# A8K008, Ig-like domain-containing protein, Homo sapiens

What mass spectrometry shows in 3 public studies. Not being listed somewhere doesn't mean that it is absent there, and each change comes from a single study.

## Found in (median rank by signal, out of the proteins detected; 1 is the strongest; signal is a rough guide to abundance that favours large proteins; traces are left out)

  nasal mucosa	rank 16 of 860 (1 study)
  breast milk	rank 70 of 460 (1 study)
  leukocytes	rank 140 of 880 (1 study)